# Polar metabolites of the Staphylococcus aureus hVISA clinical strain MM66

Cells of the clinical Staphylococcus aureus strain MM66 were milled and extracted with aqueous methanol, and the dried polar extract was derivatized for gas chromatography–mass spectrometry. MM66 is heterogeneous vancomycin-intermediate (hVISA): it carries subpopulations with reduced susceptibility to vancomycin, an antibiotic that binds the D-Ala-D-Ala ends of peptidoglycan precursors. This strain served as the parent from which fully vancomycin-intermediate mutants were selected.

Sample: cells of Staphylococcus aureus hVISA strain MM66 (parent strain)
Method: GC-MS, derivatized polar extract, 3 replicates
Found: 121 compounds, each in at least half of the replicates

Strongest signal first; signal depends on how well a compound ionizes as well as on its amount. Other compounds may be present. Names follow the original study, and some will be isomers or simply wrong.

Phosphoric acid
Aspartic acid
Glutamic acid
Lysine
N-Acetylglutamic acid
Pyroglutamic acid
Methyl phosphate
Proline
Glycerol
Alanine
Ornithine
Glycerol 3-phosphate
Adenosine
Succinic acid
Lactic acid
Heptadecanoic acid
Tyrosine
N-Acetyllysine
Leucine
Valine
Adenine
Pentadecanoic acid
Stearic acid
Phenylalanine
Methionine
Methyl galactopyranoside
Glucose 6-phosphate
Homoserine
Putrescine
Methylhexadecanoic acid
Palmitic acid
Ribose
Spermidine
Uridine
Isoleucine
Pyruvic acid
Ethyl phosphate
Uracil
3-Phosphoglyceric acid
Nonadecanoic acid
Fructose 6-phosphate
Pyrophosphate
Glycerol 2-phosphate
Fumaric acid
Citric acid
Methyltetradecanoic acid
Nicotinamide
Asparagine
Ethanolamine
2-Hydroxyglutaric acid
Eicosanoic acid
Serine
Citramalic acid
Guanine
Ribitol
Thymine
2-Oxoglutaric acid
Tryptophan
Guanosine
N-Acetylglucosylamine
Arabinofuranose
N-Acetylserine
2-Aminoadipic acid
Glycolic acid
MG 15:0
2-Aminobutyric acid
Ribose 5-phosphate
MG 17:0
beta-Alanine
Glycine
Cadaverine
Mannitol
Arabitol
MG 19:0
Malic acid
Glycerophosphoglycerol
Squalene
Glyceric acid
Propane-1,2-diol
Cystathionine
Xylitol
Glucosamine
Methylcytosine
Urea
N-Acetylaspartic acid
Glutamine
Gluconic acid
Dihydroorotic acid
Mannose 6-phosphate
Inositol
Sorbitol
Docosanol
2-Methylserine
MG 18:0
Mannitol phosphate
Benzoic acid
Xylulose
Malonic acid
MG 20:0
Threonic acid
2-Phosphoglyceric acid
Glucose
Homocysteine
Pipecolic acid
Nicotinic acid
Threonine
5'-Methylthioadenosine
Butylamine
Orotic acid
MG 16:0
2-Hydroxybutyric acid
FA 9:0
2-Amino-4,6-dihydroxypyrimidine
11-Octadecenoic acid
Behenic acid
Palmitelaidic acid
Octadecanol
Glutaric acid
MG 12:0
4-Hydroxyproline
Galactitol

After phosphoric acid, free amino acids lead the list, especially aspartate, glutamate and lysine; glutamate is a major intracellular pool in staphylococci, and L-lysine is the third residue of the S. aureus peptidoglycan stem peptide. Odd-chain and methyl-branched fatty acids such as pentadecanoic, heptadecanoic and methyltetradecanoic acid also appear, in line with the branched-chain-rich membranes of this species.